# TG 18:1_32:0

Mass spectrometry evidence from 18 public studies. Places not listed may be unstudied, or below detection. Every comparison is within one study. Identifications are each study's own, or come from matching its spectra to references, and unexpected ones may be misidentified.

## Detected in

blood plasma (Homo sapiens)  4 studies
liver (Mus musculus)  2 studies
blood serum (Bos taurus)  1 study
melanoma xenograft tumor (Homo sapiens with Mus musculus)  1 study
blood serum (Homo sapiens)  1 study
adipose stem cells (Homo sapiens)  1 study
umbilical cord blood plasma (Homo sapiens)  1 study
MCF-7 cells (Homo sapiens)  1 study
T-47D cells (Homo sapiens)  1 study
feces (Homo sapiens)  1 study
A549 cells (Homo sapiens)  1 study
T3M4 cells (Homo sapiens)  1 study
bone marrow-derived macrophages (Mus musculus)  1 study
liver tumor (Mus musculus)  1 study
blood plasma (Mus musculus)  1 study
white adipose tissue (Myotis lucifugus)  1 study

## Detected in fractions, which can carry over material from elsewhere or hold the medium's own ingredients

SH-SY5Y cells, endolysosomes (Homo sapiens)  1 study

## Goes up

long-chain triglyceride ketogenic diet vs control diet — plasma of mice bearing A375 human melanoma xenografts — 2.9× (n=11)
LCT-MCT ketogenic diet vs control diet — plasma of mice bearing A375 human melanoma xenografts — 2× (n=10)
long-chain triglyceride ketogenic diet vs control diet — plasma of mice bearing WM3000 human melanoma xenografts — 4.3× (n=12)
LCT-MCT ketogenic diet vs control diet — plasma of mice bearing WM3000 human melanoma xenografts — 3.2× (n=12); this study has 2 more such comparisons
acetylated LDL preload vs untreated — bone marrow-derived macrophages from male C57BL/6J mice — 8.2× (n=4)
TLR2 ligand (48 h) vs untreated — bone marrow-derived macrophages from male C57BL/6J mice — 3.6× (n=4)
TLR3 ligand (48 h) vs untreated — bone marrow-derived macrophages from male C57BL/6J mice — 18× (n=4)
TLR4 ligand (48 h) vs untreated — bone marrow-derived macrophages from male C57BL/6J mice — 50× (n=4); this study has 6 more such comparisons
TLR2 ligand (24 h) vs untreated — bone marrow-derived macrophages differentiated in culture from C57BL/6J mice — 1.9× (n=4)
TLR4 ligand (24 h) vs untreated — bone marrow-derived macrophages differentiated in culture from C57BL/6J mice — 1.7× (n=4)
TLR7 ligand (24 h) vs untreated — bone marrow-derived macrophages differentiated in culture from C57BL/6J mice — 1.7× (n=4)
TLR9 ligand (24 h) vs untreated — bone marrow-derived macrophages differentiated in culture from C57BL/6J mice — 1.9× (n=4); this study has 5 more such comparisons
TLR2 ligand (48 h) vs untreated, wild type — bone marrow-derived macrophages from C57BL/6J mice — 5× (n=4)
TLR3 ligand (48 h) vs untreated, wild type — bone marrow-derived macrophages from C57BL/6J mice — 6.7× (n=3)
TLR4 ligand (48 h) vs untreated, wild type — bone marrow-derived macrophages from C57BL/6J mice — 16× (n=4)
TLR2 ligand (48 h) vs untreated, TRIF knockout — bone marrow-derived macrophages from C57BL/6J mice — 4.4× (n=4); this study has 2 more such comparisons
TLR2 ligand (48 h) vs untreated — bone marrow-derived macrophages from C57BL/6J mice — 4.5× (n=4)
TLR3 ligand (48 h) vs untreated — bone marrow-derived macrophages from C57BL/6J mice — 19× (n=4)
TLR4 ligand (48 h) vs untreated — bone marrow-derived macrophages from C57BL/6J mice — 22× (n=4)
TLR7 ligand (48 h) vs untreated — bone marrow-derived macrophages from C57BL/6J mice — 21× (n=4); this study has 2 more such comparisons
interferon-beta vs untreated — bone marrow-derived macrophages from C57BL/6J mice, wild-type — 2× (n=4)
interferon-gamma vs untreated — bone marrow-derived macrophages from C57BL/6J mice, wild-type — 1.7× (n=4)
TLR3 ligand vs untreated — bone marrow-derived macrophages from C57BL/6J mice, wild-type — 5.2× (n=4)
TLR4 ligand vs untreated — bone marrow-derived macrophages from C57BL/6J mice, wild-type — 8.8× (n=4); this study has 4 more such comparisons
high fat diet vs control diet, both PBS injected — liver of adult male C57BL/6N mice — 8.8× (n=4)
chronic 10% CCl4 vs olive oil control — liver of adult male mice — 1.7× (n=6)
giredestrant (2 days) vs DMSO — human MCF-7 breast cancer cells — 1.5× (n=4)
giredestrant (7 days) vs DMSO — human MCF-7 breast cancer cells — 1.5× (n=4)
giredestrant (1 nM, 7 days) vs DMSO — human MCF-7 breast cancer cells — 1.8× (n=4)
palbociclib (200 nM, 7 days) vs DMSO — human MCF-7 breast cancer cells — 1.7× (n=4)
giredestrant plus palbociclib (7 days) vs DMSO — human MCF-7 breast cancer cells — 3× (n=4)

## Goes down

giredestrant plus palbociclib (7 days) vs DMSO — human T-47D breast cancer cells — 1.9× (n=4)